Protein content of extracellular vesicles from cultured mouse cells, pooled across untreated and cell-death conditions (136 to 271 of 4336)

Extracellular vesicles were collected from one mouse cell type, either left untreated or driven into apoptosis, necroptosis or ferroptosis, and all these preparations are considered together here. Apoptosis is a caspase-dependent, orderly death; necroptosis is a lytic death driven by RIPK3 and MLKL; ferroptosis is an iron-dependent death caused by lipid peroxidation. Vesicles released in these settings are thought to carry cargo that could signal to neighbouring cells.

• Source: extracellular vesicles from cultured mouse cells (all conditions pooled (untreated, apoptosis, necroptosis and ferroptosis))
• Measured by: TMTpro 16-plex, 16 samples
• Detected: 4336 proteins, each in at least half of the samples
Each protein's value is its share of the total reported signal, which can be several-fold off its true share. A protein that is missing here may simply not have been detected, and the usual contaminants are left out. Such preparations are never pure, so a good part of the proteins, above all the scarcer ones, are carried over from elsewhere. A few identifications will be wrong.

| rank | gene | accession | name | share (%) | usual location |
| --- | --- | --- | --- | --- | --- |
| 136 | Ap2m1 | P84091 | AP-2 complex subunit mu | 0.12 | cell membrane and membrane |
| 137 | Ywhaz | P63101 | 14-3-3 protein zeta/delta | 0.12 | cytoplasm and melanosome |
| 138 | Rab1a | P62821 | Ras-related protein Rab-1A | 0.12 | Golgi and endoplasmic reticulum |
| 139 | Rps8 | P62242 | Small ribosomal subunit protein eS8 | 0.12 | cytoplasm and membrane |
| 140 | Gnas | Q6R0H7 | Guanine nucleotide-binding protein G(s) subunit alpha isoforms XLas | 0.12 | cell membrane and apical cell membrane |
| 141 | Rpl32 | P62911 | Large ribosomal subunit protein eL32 | 0.12 | cytoplasm |
| 142 | Itgb1 | P09055 | Integrin beta-1 | 0.12 | cell membrane and cell projection |
| 143 | Stip1 | Q60864 | Stress-induced-phosphoprotein 1 | 0.12 | cytoplasm and nucleus |
| 144 | Hnrnpm | Q9D0E1 | Heterogeneous nuclear ribonucleoprotein M | 0.12 | nucleus |
| 145 | Ezr | P26040 | Ezrin | 0.12 | apical cell membrane and cell projection |
| 146 | Rpl14 | Q9CR57 | Large ribosomal subunit protein eL14 | 0.12 | cytoplasm |
| 147 | Phgdh | Q61753 | D-3-phosphoglycerate dehydrogenase | 0.12 |  |
| 148 | Nars1 | Q8BP47 | Asparagine--tRNA ligase, cytoplasmic | 0.12 | cytoplasm |
| 149 | Myl12b/Myl9 | Q3THE2 | Myosin regulatory light chain 12B | 0.12 |  |
| 150 | Prdx1 | P35700 | Peroxiredoxin-1 | 0.12 | cytoplasm |
| 151 | Smc4 | Q8CG47 | Structural maintenance of chromosomes protein 4 | 0.12 | nucleus and cytoplasm |
| 152 | Rasa3 | Q60790 | Ras GTPase-activating protein 3 | 0.12 |  |
| 153 | Pals2 | Q9JLB0 | Protein PALS2 | 0.11 | membrane |
| 154 | Map1b | P14873 | Microtubule-associated protein 1B | 0.11 | cytoplasm and cytoskeleton |
| 155 | Gnai2 | P08752 | Guanine nucleotide-binding protein G(i) subunit alpha-2 | 0.11 | cytoplasm and cytoskeleton |
| 156 | Hnrnpk | P61979 | Heterogeneous nuclear ribonucleoprotein K | 0.11 | cytoplasm and nucleus |
| 157 | Hist2h2aa1/Hist1h2ap/Hist1h2ao/… | Q6GSS7 | Histone H2A type 2-A | 0.11 | nucleus and chromosome |
| 158 | Igf2bp3 | Q9CPN8 | Insulin-like growth factor 2 mRNA-binding protein 3 | 0.11 | nucleus and cytoplasm |
| 159 | Rpl34 | Q9D1R9 | Large ribosomal subunit protein eL34 | 0.11 | cytoplasm and cytosol |
| 160 | Syncrip | Q7TMK9 | Heterogeneous nuclear ribonucleoprotein Q | 0.11 | nucleus and nucleoplasm |
| 161 | Chd4 | Q6PDQ2 | Chromodomain-helicase-DNA-binding protein 4 | 0.11 | nucleus and cytoplasm |
| 162 | Jak1 | P52332 | Tyrosine-protein kinase JAK1 | 0.11 | endomembrane system |
| 163 | Nedd4 | P46935 | E3 ubiquitin-protein ligase NEDD4 | 0.11 | cytoplasm and nucleus |
| 164 | Rpl10a | P53026 | Large ribosomal subunit protein uL1 | 0.11 | cytoplasm |
| 165 | Snrnp200 | Q6P4T2 | U5 small nuclear ribonucleoprotein 200 kDa helicase | 0.11 | nucleus |
| 166 | Rpl13 | P47963 | Large ribosomal subunit protein eL13 | 0.11 | cytoplasm |
| 167 | Chmp4b | Q9D8B3 | Charged multivesicular body protein 4b | 0.11 | cytoplasm and cytosol |
| 168 | Calm3/Calm2/Calm1/… | P0DP28 | Calmodulin-3 | 0.11 | cytoplasm and cytoskeleton |
| 169 | Rpl21 | O09167 | Large ribosomal subunit protein eL21 | 0.11 | cytoplasm and cytosol |
| 170 | Gnb2 | P62880 | Guanine nucleotide-binding protein G(I)/G(S)/G(T) subunit beta-2 | 0.11 | cytoplasm and perinuclear region |
| 171 | Flnc | Q8VHX6 | Filamin-C | 0.11 | cytoplasm and membrane |
| 172 | Rpl23 | P62830 | Large ribosomal subunit protein uL14 | 0.11 | cytoplasm |
| 173 | Mcm5 | P49718 | DNA replication licensing factor MCM5 | 0.11 | nucleus and chromosome |
| 174 | Pfkp | Q9WUA3 | ATP-dependent 6-phosphofructokinase, platelet type | 0.11 | cytoplasm |
| 175 | Abcc1 | O35379 | Multidrug resistance-associated protein 1 | 0.11 | cell membrane and basolateral cell membrane |
| 176 | Cyfip1 | Q7TMB8 | Cytoplasmic FMR1-interacting protein 1 | 0.1 | cytoplasm and perinuclear region |
| 177 | Cct3 | P80318 | T-complex protein 1 subunit gamma | 0.1 | cytoplasm |
| 178 | Ddx21 | Q9JIK5 | Nucleolar RNA helicase 2 | 0.1 | nucleus and nucleolus |
| 179 | Psmc3 | O88685 | 26S proteasome regulatory subunit 6A | 0.1 | cytoplasm and nucleus |
| 180 | Tubb5 | P99024 | Tubulin beta-5 chain | 0.1 | cytoplasm and cytoskeleton |
| 181 | Hnrnpl | Q8R081 | Heterogeneous nuclear ribonucleoprotein L | 0.1 | nucleus and nucleoplasm |
| 182 | Slc16a1 | P53986 | Monocarboxylate transporter 1 | 0.1 | cell membrane and basolateral cell membrane |
| 183 | Slc38a2 | Q8CFE6 | Sodium-coupled neutral amino acid symporter 2 | 0.1 | cell membrane |
| 184 | Hspa4 | Q61316 | Heat shock 70 kDa protein 4 | 0.1 | cytoplasm |
| 185 | Acly | Q91V92 | ATP-citrate synthase | 0.1 | cytoplasm and cytosol |
| 186 | Avil | O88398 | Advillin | 0.1 | cytoplasm and cytoskeleton |
| 187 | Vps4a | Q8VEJ9 | Vacuolar protein sorting-associated protein 4A | 0.1 | late endosome membrane and midbody |
| 188 | Ap3d1 | O54774 | AP-3 complex subunit delta-1 | 0.1 | cytoplasm and Golgi |
| 189 | Niban1 | Q3UW53 | Protein Niban 1 | 0.1 | cytoplasm and membrane |
| 190 | Ehd4 | Q9EQP2 | EH domain-containing protein 4 | 0.1 | early endosome membrane and recycling endosome membrane |
| 191 | Copb2 | O55029 | Coatomer subunit beta' | 0.099 | cytoplasm and cytosol |
| 192 | Rps19 | Q9CZX8 | Small ribosomal subunit protein eS19 | 0.099 | cytoplasm and nucleus |
| 193 | Sdcbp | O08992 | Syntenin-1 | 0.098 | cell junction and focal adhesion |
| 194 | Prpf8 | Q99PV0 | Pre-mRNA-processing-splicing factor 8 | 0.098 | nucleus |
| 195 | Cd109 | Q8R422 | CD109 antigen | 0.097 | cell membrane |
| 196 | Psmc2 | P46471 | 26S proteasome regulatory subunit 7 | 0.096 | cytoplasm |
| 197 | Srsf1 | Q6PDM2 | Serine/arginine-rich splicing factor 1 | 0.096 | cytoplasm and nucleus |
| 198 | Gars1 | Q9CZD3 | Glycine--tRNA ligase | 0.096 | cytoplasm and mitochondrion |
| 199 | Eif3c | Q8R1B4 | Eukaryotic translation initiation factor 3 subunit C | 0.096 | cytoplasm |
| 200 | Sfpq | Q8VIJ6 | Splicing factor, proline- and glutamine-rich | 0.095 | nucleus and cytoplasm |
| 201 | Rpl18 | P35980 | Large ribosomal subunit protein eL18 | 0.095 | cytoplasm and cytosol |
| 202 | Bsg | P18572 | Basigin | 0.095 | cell membrane and photoreceptor inner segment |
| 203 | Psmd1 | Q3TXS7 | 26S proteasome non-ATPase regulatory subunit 1 | 0.094 |  |
| 204 | Itgav | P43406 | Integrin alpha-V | 0.094 | cell membrane and cell junction |
| 205 | Eif5b | Q05D44 | Eukaryotic translation initiation factor 5B | 0.094 | cytoplasm |
| 206 | Slc7a1 | Q09143 | High affinity cationic amino acid transporter 1 | 0.094 | cell membrane |
| 207 | Psmd3 | P14685 | 26S proteasome non-ATPase regulatory subunit 3 | 0.094 |  |
| 208 | Psmd2 | Q8VDM4 | 26S proteasome non-ATPase regulatory subunit 2 | 0.093 |  |
| 209 | Cc2d1b | Q8BRN9 | Coiled-coil and C2 domain-containing protein 1B | 0.093 | nucleus |
| 210 | Rdx | P26043 | Radixin | 0.093 | cell membrane and cytoplasm |
| 211 | Kif5b | Q61768 | Kinesin-1 heavy chain | 0.093 | cytoplasm and cytoskeleton |
| 212 | Lrp1 | Q91ZX7 | Prolow-density lipoprotein receptor-related protein 1 | 0.093 | cell membrane and membrane |
| 213 | Itga5 | P11688 | Integrin alpha-5 | 0.092 | cell membrane and cell junction |
| 214 | Ist1 | Q9CX00 | IST1 homolog | 0.092 | cytoplasmic vesicle and cytoplasm |
| 215 | Anxa11 | P97384 | Annexin A11 | 0.092 | cytoplasm and melanosome |
| 216 | Yars1 | Q91WQ3 | Tyrosine--tRNA ligase, cytoplasmic | 0.092 | cytoplasm and nucleus |
| 217 | Rap1b | Q99JI6 | Ras-related protein Rap-1b | 0.091 | cell membrane and cytoplasm |
| 218 | Rps15a | P62245 | Small ribosomal subunit protein uS8 | 0.091 | cytoplasm and nucleus |
| 219 | Pcbp1 | P60335 | Poly(rC)-binding protein 1 | 0.091 | nucleus and cytoplasm |
| 220 | Sec31a | Q3UPL0 | Protein transport protein Sec31A | 0.091 | cytoplasm and cytoplasmic vesicle |
| 221 | Aldoa | P05064 | Fructose-bisphosphate aldolase A | 0.09 | cytoplasm and myofibril |
| 222 | Ldha | P06151 | L-lactate dehydrogenase A chain | 0.09 | cytoplasm |
| 223 | Copb1 | Q9JIF7 | Coatomer subunit beta | 0.09 | cytoplasm and Golgi |
| 224 | Cct5 | P80316 | T-complex protein 1 subunit epsilon | 0.09 | cytoplasm and cytoskeleton |
| 225 | Rpl15 | Q9CZM2 | Large ribosomal subunit protein eL15 | 0.09 | cytoplasm |
| 226 | Dip2b | Q3UH60 | Disco-interacting protein 2 homolog B | 0.09 | cell projection and dendrite |
| 227 | Gdi2 | Q61598 | Rab GDP dissociation inhibitor beta | 0.089 | cytoplasm and membrane |
| 228 | Arf1/Arf3 | P84078 | ADP-ribosylation factor 1 | 0.089 | Golgi and synapse |
| 229 | Vat1 | Q62465 | Synaptic vesicle membrane protein VAT-1 homolog | 0.089 | cytoplasm and mitochondrion |
| 230 | Stom | P54116 | Stomatin | 0.088 | cell membrane and cytoplasm |
| 231 | Gpnmb | Q99P91 | Transmembrane glycoprotein NMB | 0.088 | cell membrane and melanosome membrane |
| 232 | H2-K1 | P01901 | H-2 class I histocompatibility antigen, K-B alpha chain | 0.088 | membrane |
| 233 | Naalad2 | Q9CZR2 | N-acetylated-alpha-linked acidic dipeptidase 2 | 0.088 | cell membrane |
| 234 | Myo10 | F8VQB6 | Unconventional myosin-X | 0.088 | cytoplasm and cytosol |
| 235 | Rpl12 | P35979 | Large ribosomal subunit protein uL11 | 0.088 | cytoplasm |
| 236 | Tpi1 | P17751 | Triosephosphate isomerase | 0.088 | cytoplasm |
| 237 | Eif2s2 | Q99L45 | Eukaryotic translation initiation factor 2 subunit 2 | 0.088 | cytoplasm and cytosol |
| 238 | Tars1 | Q9D0R2 | Threonine--tRNA ligase 1, cytoplasmic | 0.087 | cytoplasm |
| 239 | Parp1 | P11103 | Poly [ADP-ribose] polymerase 1 | 0.087 | chromosome and nucleus |
| 240 | Rpl26 | P61255 | Large ribosomal subunit protein uL24 | 0.087 | cytoplasm |
| 241 | Utrn | E9Q6R7 | Utrophin | 0.086 |  |
| 242 | Ssb | P32067 | Lupus La protein homolog | 0.086 | nucleus |
| 243 | Lamc1 | P02468 | Laminin subunit gamma-1 | 0.086 | secreted and extracellular space |
| 244 | Slc12a7 | Q9WVL3 | Solute carrier family 12 member 7 | 0.086 | cell membrane |
| 245 | Vamp7 | P70280 | Vesicle-associated membrane protein 7 | 0.086 | cytoplasmic vesicle and secretory vesicle membrane |
| 246 | Npm1 | Q61937 | Nucleophosmin | 0.086 | nucleus and nucleolus |
| 247 | Mars1 | Q68FL6 | Methionine--tRNA ligase, cytoplasmic | 0.086 | cytoplasm and cytosol |
| 248 | Lamb1 | P02469 | Laminin subunit beta-1 | 0.086 | secreted and extracellular space |
| 249 | Rtcb | Q99LF4 | RNA-splicing ligase RtcB homolog | 0.085 | nucleus and cytoplasm |
| 250 | Epha2 | Q03145 | Ephrin type-A receptor 2 | 0.085 | cell membrane and cell projection |
| 251 | Rab11b/Rab11a | P46638 | Ras-related protein Rab-11B | 0.085 | recycling endosome membrane and cytoplasmic vesicle |
| 252 | Glg1 | Q61543 | Golgi apparatus protein 1 | 0.085 | cell membrane and Golgi |
| 253 | Eef1g | Q9D8N0 | Elongation factor 1-gamma | 0.084 |  |
| 254 | Naa15 | Q80UM3 | N-alpha-acetyltransferase 15, NatA auxiliary subunit | 0.084 | cytoplasm and nucleus |
| 255 | Nme2 | Q01768 | Nucleoside diphosphate kinase B | 0.084 | cytoplasm and cell projection |
| 256 | Hspa5 | P20029 | Endoplasmic reticulum chaperone BiP | 0.084 | endoplasmic reticulum and melanosome |
| 257 | Rab14 | Q91V41 | Ras-related protein Rab-14 | 0.084 | recycling endosome and early endosome membrane |
| 258 | Rpl19 | P84099 | Large ribosomal subunit protein eL19 | 0.084 | cytoplasm |
| 259 | Dock7 | Q8R1A4 | Dedicator of cytokinesis protein 7 | 0.084 | cell projection and axon |
| 260 | Csde1 | Q91W50 | Cold shock domain-containing protein E1 | 0.083 | cytoplasm and stress granule |
| 261 | Cct8 | P42932 | T-complex protein 1 subunit theta | 0.083 | cytoplasm and cytoskeleton |
| 262 | Sh3gl1 | Q62419 | Endophilin-A2 | 0.083 | cytoplasm and early endosome membrane |
| 263 | Rpl28 | P41105 | Large ribosomal subunit protein eL28 | 0.082 | cytoplasm |
| 264 | Tcp1 | P11983 | T-complex protein 1 subunit alpha | 0.082 | cytoplasm and cytosol |
| 265 | Rpsa | P14206 | Small ribosomal subunit protein uS2 | 0.082 | cell membrane and cytoplasm |
| 266 | Vps28 | Q9D1C8 | Vacuolar protein sorting-associated protein 28 homolog | 0.082 | cell membrane and late endosome membrane |
| 267 | Larp1 | Q6ZQ58 | La-related protein 1 | 0.082 | cytoplasm and cytoplasmic granule |
| 268 | Rab5c | P35278 | Ras-related protein Rab-5C | 0.081 | cell membrane and early endosome membrane |
| 269 | Rpl36 | P47964 | Large ribosomal subunit protein eL36 | 0.081 | cytoplasm and cytosol |
| 270 | Adgre5 | Q9Z0M6 | Adhesion G protein-coupled receptor E5 | 0.081 | cell membrane and secreted |
| 271 | Gpi | P06745 | Glucose-6-phosphate isomerase | 0.08 | cytoplasm and secreted |